**Acidic metabolites in human HOG oligodendroglioma cells expressing IDH1 R132H (HILIC negative mode)**

HOG human oligodendroglioma cells expressing the IDH1 R132H mutant were treated with DMSO for 24 hours and analysed by HILIC mass spectrometry in negative ion mode. The mutant enzyme reduces 2-oxoglutarate to 2-hydroxyglutarate, an oncometabolite that accumulates in IDH-mutant gliomas.

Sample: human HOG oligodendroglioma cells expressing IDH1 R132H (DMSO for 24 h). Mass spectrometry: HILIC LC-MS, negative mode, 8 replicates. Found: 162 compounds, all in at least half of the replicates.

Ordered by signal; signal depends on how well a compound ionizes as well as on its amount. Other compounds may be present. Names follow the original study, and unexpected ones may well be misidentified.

1. Lactic acid
2. 3-Methyl-2-oxovaleric acid
3. 2-Hydroxyglutaric acid
4. N-Acetylaspartic acid
5. FA 16:0
6. Pyroglutamic acid
7. Citric acid or Isocitric acid
8. Malic acid
9. FA 18:0
10. Valine
11. UDP-N-acetylglucosamine
12. Threonic acid
13. N-Acetylserine
14. Fructose 1,6-bisphosphate
15. Gluconic acid
16. FA 18:1
17. 2-Oxoglutaric acid
18. N-Acetylmethionine
19. UDP-glucose
20. 3-Hydroxy-3-methylglutaric acid
21. Aspartic acid
22. trans-Aconitic acid
23. Fumaric acid
24. myo-Inositol
25. Hexitol
26. Cyclic ADP-ribose
27. Glycerophosphoinositol
28. FA 14:0
29. Fructose 6-phosphate
30. N-Acetylalanine
31. Pyruvic acid
32. Phosphodimethylethanolamine
33. FA 8:0
34. PS 40:6
35. Glycerophosphoethanolamine
36. PS 40:5
37. FA 12:0
38. ADP
39. N-Formylmethionine
40. Succinic acid
41. Decanoic acid
42. Hydroxyphenyllactic acid
43. Acetylacrylic acid
44. FA 6:0;O
45. N-Undecanoylglycine
46. FA 16:1
47. Xanthine
48. FA 18:1;O
49. Psicose
50. Glu-Asp
51. Glucose 6-phosphate
52. Glycerol 3-phosphate
53. 3-(2-Hydroxyphenyl)propanoic acid
54. PS 36:1
55. Hippuric acid
56. UTP
57. Glyceraldehyde 3-phosphate
58. PS 34:2
59. N-Acetylcysteine
60. Lumichrome
61. FA 20:0
62. PS 40:7
63. PS 38:5
64. Dihydroxyacetone phosphate
65. 2-Hydroxybutyric acid
66. Sedoheptulose 7-phosphate
67. Ureidosuccinic acid
68. Uric acid
69. Ribitol
70. Glucose
71. 2-Phosphoglyceric acid or 3-Phosphoglyceric acid
72. PS 38:3
73. Thioproline
74. UDP
75. Allantoin
76. dGDP
77. Pentose 5-phosphate
78. Acetoin
79. 6-Phosphogluconic acid
80. GTP
81. FA 20:2
82. FA 10:0;O
83. UMP
84. Cysteinesulfinic acid
85. 4-Pyridoxic acid
86. GDP
87. Glutaric acid
88. Uracil
89. 3-Hydroxybutyric acid
90. PI 32:0
91. Malonic acid
92. GDP-mannose
93. N-Acetylleucine
94. N-Acetylphenylalanine
95. PS 38:6
96. Deoxyribose
97. Phenylpyruvic acid
98. 4-Hydroxyphenylpyruvic acid
99. Leucyl-Valine
100. Glucosamine 6-phosphate
101. PS 36:4
102. Glu-Glu
103. Ethylmalonic acid
104. N-Acetylasparagine
105. Azelaic acid
106. Erythritol
107. Sulfolactic acid
108. N-Acetylhexosamine phosphate
109. FA 8:0;O
110. Deoxypentose phosphate
111. dCMP or dUMP
112. Indoleacetaldehyde
113. dIDP
114. Mevalonic acid
115. Phosphoenolpyruvic acid
116. Riboflavin
117. Ophthalmic acid
118. Gluconolactone
119. Suberic acid
120. FA 7:0;O
121. Pentose
122. Methylglutaric acid
123. Adipic acid
124. N-Acetylornithine
125. IMP
126. Ala-Leu
127. Oxalic acid
128. 3-Dehydroshikimic acid
129. 2-Mannosyl-3-phosphoglycerate
130. NADH
131. Saccharopine
132. GMP
133. Orotic acid
134. 2-Hydroxy-4-(methylthio)butanoic acid
135. N-Acetylglycine
136. Gly-Leu
137. 2-Hydroxyphenylacetic acid
138. Dihydroorotic acid
139. dTTP
140. Indoxyl sulfate
141. dCTP
142. Indole-3-acetic acid
143. Uridine
144. N-Acetylhexosamine sulfate
145. Glucuronolactone
146. ADP-ribose
147. TMP
148. Galactaric acid
149. 3-Methyl-2-oxindole
150. Pimelic acid
151. 2-Oxoadipic acid
152. Thymine
153. N-Acetyltryptophan
154. Xanthosine
155. dTDP-glucose
156. Xanthosine monophosphate
157. CDP-ethanolamine
158. dCDP
159. Deoxyinosine
160. Nicotinamide hypoxanthine dinucleotide
161. dUDP
162. dATP

This is expected for cells carrying the neomorphic IDH1 mutant. TCA intermediates such as citrate or isocitrate and malate, together with N-acetylaspartate and palmitate, make up much of the rest of the top.